Mus musculus Ttn (Titin) [A2ASS6] (entries 1 to 185 of 371)

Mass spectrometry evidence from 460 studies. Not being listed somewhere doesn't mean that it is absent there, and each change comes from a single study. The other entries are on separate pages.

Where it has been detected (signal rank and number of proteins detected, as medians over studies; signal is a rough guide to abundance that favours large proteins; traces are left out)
muscle  rank 1 of 3500 (3 studies, 1 to 2)
flexor digitorum brevis muscle  rank 1 of 1700 (1 study)
diaphragm  rank 2 of 6100 (1 study)
triceps brachii muscle  rank 2 of 2000 (1 study)
plantaris muscle  rank 3 of 300 (1 study)
back skin  rank 12 of 3600 (1 study)
embryonic heart ventricle  rank 5 of 500 (1 study)
heart left ventricle  rank 14 of 2500 (8 studies, middle half 3 to 100)
rectus femoris muscle  rank 17 of 2700 (1 study)
skeletal muscle fibers  rank 13 of 1500 (3 studies, 3 to 19)
extensor digitorum longus muscle  rank 22 of 3400 (2 studies, 1 to 43)
forepaw  rank 35 of 3500 (1 study)
muscle-tendon junction  rank 36 of 3400 (1 study)
left atrium  rank 52 of 5300 (2 studies, 4 to 99)
gastrocnemius muscle  rank 34 of 2300 (8 studies, middle half 29 to 48)
right atrium  rank 56 of 5500 (2 studies, 2 to 110)
quadriceps muscle  rank 45 of 3100 (3 studies, 1 to 77)
heart  rank 50 of 3300 (38 studies, middle half 2 to 160)
tibialis anterior muscle  rank 40 of 1900 (4 studies, 2 to 46)
skeletal muscle  rank 54 of 3000 (18 studies, middle half 22 to 77)
tendon  rank 66 of 3600 (1 study)
soleus muscle  rank 58 of 2700 (9 studies, middle half 32 to 79)
left ventricle  rank 77 of 4600 (7 studies, 2 to 150)
right ventricle  rank 98 of 4800 (4 studies, 5 to 150)
heart infarct border zone  rank 80 of 2900 (1 study)
Th17 cells  rank 120 of 6000 (1 study)
cardiac outflow tract  rank 120 of 6200 (1 study)
thoracic aorta  rank 140 of 7900 (1 study)
skin  rank 98 of 2600 (3 studies, 67 to 800)
cardiomyocytes  rank 82 of 1600 (4 studies, 1 to 270)
peritoneal mast cells  rank 170 of 4700 (1 study)
C2C12 myotubes  rank 160 of 3700 (4 studies, 120 to 620)
primary neurons  rank 83 of 900 (1 study)
calvaria  rank 200 of 4600 (1 study)
tail tendon  rank 180 of 2300 (1 study)
muscle satellite cells  rank 240 of 2700 (1 study)
urinary catheter (Mus musculus with Enterococcus faecalis)  rank 72 of 140 (1 study)
bone marrow  rank 440 of 4400 (4 studies, 84 to 2300)
olfactory bulb  rank 430 of 3600 (1 study)
dentate gyrus  rank 490 of 4700 (1 study)
Hoxb8-derived macrophages  rank 490 of 4300 (1 study)
aortic root  rank 400 of 2400 (1 study)
epididymal white adipose tissue  rank 630 of 6100 (2 studies, 140 to 1100)
lineage-negative bone marrow cells  rank 560 of 4000 (1 study)
urine  rank 400 of 2000 (1 study)
tenocytes  rank 720 of 6200 (1 study)
lung neutrophils  rank 600 of 3800 (1 study)
CD4+ T cells  rank 690 of 5000 (3 studies, 420 to 2400)
stomach  rank 890 of 7700 (3 studies, 680 to 1100)
muscle stem cells  rank 780 of 5900 (2 studies, 450 to 1100)
forearm bone  rank 870 of 6400 (1 study)
heart endothelial cells  rank 330 of 820 (1 study)
oocytes  rank 800 of 4700 (2 studies, 90 to 1500)
large intestine  rank 1000 of 7300 (1 study)
colon (Mus musculus with Citrobacter rodentium)  rank 840 of 4700 (1 study)
calvarial osteoblasts  rank 860 of 4800 (1 study)
neural stem cells  rank 790 of 4000 (3 studies, 740 to 2100)
pelvis  rank 990 of 6100 (1 study)
mammary xenograft tumor (Homo sapiens with Mus musculus)  rank 1100 of 8100 (1 study)
blood plasma  rank 370 of 840 (3 studies, 320 to 1700)
primary myoblasts  rank 1000 of 6000 (1 study)
osteoclasts  rank 760 of 3400 (1 study)
intestine  rank 1200 of 7600 (3 studies, 500 to 2600)
T-cell blasts  rank 890 of 4100 (1 study)
head  rank 1100 of 5800 (1 study)
liver endothelial cells  rank 900 of 4100 (1 study)
mIMCD-3 cells  rank 970 of 4700 (1 study)
hypothalamus  rank 1200 of 6700 (4 studies, 550 to 3100)
femur  rank 1200 of 6200 (1 study)
marginal zone B cells  rank 1000 of 4900 (1 study)
splenic marginal zone B cells  rank 1000 of 4900 (1 study)
Purkinje cells  rank 760 of 2600 (1 study)
cortical cultures (Mus musculus with Human alphaherpesvirus 1)  rank 950 of 4100 (1 study)
colon  rank 1000 of 4800 (5 studies, 280 to 6000)
cortico-hippocampal neurons  rank 920 of 3800 (1 study)
ileum  rank 600 of 1600 (1 study)
B cells  rank 1200 of 6000 (1 study)
naive CD4+ T cells  rank 880 of 3100 (1 study)
Hoxb8 progenitor cells  rank 1100 of 4800 (1 study)
mammary tumor cells  rank 840 of 2800 (2 studies, 820 to 860)
AML cells  rank 1200 of 5600 (1 study)
skeletal muscle endothelial cells  rank 470 of 810 (1 study)
brown adipose tissue  rank 1100 of 4300 (9 studies, middle half 470 to 1900)
retinal progenitor cells  rank 1200 of 4700 (1 study)
embryo head  rank 1500 of 7400 (1 study)
fetal liver HSPCs  rank 1000 of 3800 (1 study)
cornea (Mus musculus with Homo sapiens)  rank 500 of 830 (1 study)
immortalized bone marrow-derived macrophages  rank 1100 of 4300 (4 studies, 1000 to 2800)
T cells  rank 1400 of 6500 (2 studies, 790 to 2100)
subcutaneous white adipose tissue  rank 1400 of 6100 (3 studies, 470 to 1500)
small intestine  rank 1400 of 6000 (2 studies, 1100 to 1600)
MEF cells  rank 1300 of 5100 (1 study)
nucleus pulposus  rank 1200 of 4300 (1 study)
spleen  rank 1500 of 7000 (6 studies, 630 to 3600)
aorta  rank 1200 of 4000 (2 studies, 920 to 1400)
dentate gyrus granule cell layer  rank 1200 of 3700 (1 study)
AML12 cells  rank 1400 of 5600 (2 studies, 500 to 2400)
sciatic nerve  rank 1600 of 6700 (4 studies, 280 to 2800)
Hoxb8-derived neutrophils  rank 1300 of 3900 (1 study)
bloodstream-form parasites (Trypanosoma brucei brucei with Mus musculus)  rank 1500 of 5300 (1 study)
bone marrow neutrophils  rank 1200 of 3700 (2 studies, 890 to 1600)
suprachiasmatic nucleus  rank 790 of 1500 (1 study)
cortex  rank 1000 of 2500 (3 studies, 980 to 2200)
BMA3.1A7 cells  rank 1500 of 5500 (1 study)
gonadal adipose tissue  rank 1600 of 6400 (1 study)
embryonic fibroblasts  rank 1600 of 5500 (17 studies, middle half 1000 to 1900)
CD8 T cells  rank 1700 of 6500 (8 studies, middle half 970 to 1800)
natural killer cells  rank 1400 of 4600 (1 study)
peritoneal exudate cells  rank 1500 of 4700 (1 study)
gonadal white adipocytes  rank 1900 of 7600 (1 study)
adipose tissue  rank 1800 of 6500 (1 study)
monocytic MDSCs  rank 950 of 1900 (1 study)
lung  rank 1800 of 6300 (15 studies, middle half 600 to 2300)
trachea  rank 800 of 1300 (1 study)
paw skin  rank 1900 of 6900 (2 studies, 170 to 3600)
Pfa1 embryonic fibroblasts  rank 980 of 1900 (1 study)
embryonic stem cells  rank 1600 of 5200 (17 studies, middle half 1100 to 2500)
liver  rank 1700 of 5200 (44 studies, middle half 1000 to 2800)
brain  rank 1800 of 5600 (18 studies, middle half 1100 to 2600)
bone marrow-derived dendritic cells (Mus musculus with Murine coronavirus)  rank 1200 of 2600 (1 study)
blastocyst  rank 1600 of 4300 (2 studies, 1500 to 1700)
thymus  rank 2100 of 7800 (3 studies, 1700 to 2200)
NIH-3T3 cells  rank 1800 of 5700 (5 studies, 100 to 4000)
intestinal epithelial cells  rank 2000 of 7300 (1 study)
spermatocytes  rank 2100 of 7000 (1 study)
intestinal organoids  rank 1800 of 5300 (2 studies, 1800 to 1900)
kidney  rank 1900 of 5200 (12 studies, middle half 1200 to 2600)
bone marrow-derived dendritic cells  rank 1300 of 2600 (1 study)
small intestine epithelium  rank 1800 of 4900 (1 study)
kidney tubules  rank 2000 of 6100 (2 studies, 1200 to 2900)
renal proximal tubule cells  rank 1200 of 2000 (1 study)
bone marrow-derived macrophages  rank 1800 of 4800 (6 studies, 60 to 4100)
gastruloids  rank 1900 of 5000 (1 study)
cortical astrocytes  rank 2200 of 6500 (1 study)
bone marrow pro/pre-B cells  rank 1800 of 4200 (1 study)
macrophages  rank 2000 of 5500 (2 studies, 980 to 3100)
blood basophils  rank 1700 of 3700 (1 study)
reticulocytes  rank 1200 of 2000 (1 study)
hippocampus  rank 1900 of 4400 (11 studies, middle half 1100 to 2100)
LM3 cells  rank 2200 of 5800 (1 study)
pancreatic islets  rank 2600 of 8400 (3 studies, 1300 to 5000)
spermatogonia  rank 2500 of 7300 (1 study)
brain endothelial cells  rank 2200 of 5800 (2 studies, 550 to 3800)
motor cortex  rank 1300 of 2100 (1 study)
cecum  rank 1900 of 4200 (1 study)
hepatocytes  rank 2200 of 5400 (2 studies)
cytotoxic T cells  rank 2400 of 6800 (2 studies, 2200 to 2700)
RAW264.7 cells  rank 2000 of 4500 (2 studies, 1600 to 2400)
dorsal root ganglion  rank 2900 of 8800 (2 studies, 1400 to 4400)
full-grown oocytes  rank 1900 of 3800 (2 studies, 1200 to 2600)
cortical neurons  rank 2700 of 7300 (2 studies, 2200 to 3100)
cortical cultures  rank 2100 of 4200 (1 study)
bone marrow monocytes  rank 2100 of 4100 (1 study)
neuroblastoma tumor  rank 3000 of 8200 (2 studies, 2400 to 3500)
spinal cord neural stem cells  rank 2400 of 5400 (1 study)
cerebellum  rank 2700 of 6500 (2 studies, 1600 to 3700)
cerebral cortex  rank 2200 of 4500 (5 studies, 310 to 4700)
J774A.1 cells  rank 2600 of 5900 (1 study)
embryonic cerebral cortex  rank 2700 of 6200 (2 studies, 1800 to 3600)
round spermatids  rank 2900 of 7000 (1 study)
astrocytes  rank 2800 of 6800 (2 studies, 2400 to 3300)
mast cells  rank 2800 of 6600 (1 study)
microglia  rank 3200 of 8000 (2 studies, 2600 to 3800)
CGR8 cells  rank 2800 of 6000 (1 study)
forebrain  rank 3100 of 7600 (1 study)
MH22a cells  rank 2900 of 6300 (1 study)
ventral tegmental area  rank 2100 of 3200 (1 study)
Neuro-2a cells  rank 3200 of 7200 (2 studies, 1600 to 4800)
γδT17 cells  rank 3100 of 6100 (1 study)
hippocampal neurons  rank 3500 of 8000 (1 study)
IMG microglial cells  rank 3500 of 7700 (2 studies, 3400 to 3600)
neural retina  rank 3200 of 6200 (2 studies, 1500 to 4900)
skin fibroblasts  rank 3000 of 5400 (1 study)
cultured hippocampal neurons  rank 2700 of 4400 (1 study)
MII oocytes  rank 3000 of 5200 (2 studies, 2400 to 3500)
embryo  rank 3100 of 5400 (2 studies, 2500 to 3700)
Ba/F3 cells  rank 3100 of 5300 (2 studies, 2900 to 3300)
mini-oocytes  rank 3300 of 6000 (1 study)
lung tumor  rank 3000 of 5000 (2 studies, 2900 to 3200)
cortical neurons (Mus musculus with West Nile virus)  rank 3000 of 4800 (1 study)
intestinal crypts  rank 2800 of 4100 (1 study)
MutuDC cells  rank 3700 of 6400 (1 study)
E0771 cells  rank 3600 of 6000 (1 study)
pancreas  rank 4100 of 7400 (2 studies, 3500 to 4700)
fibroblasts  rank 3800 of 6400 (2 studies, 2800 to 4900)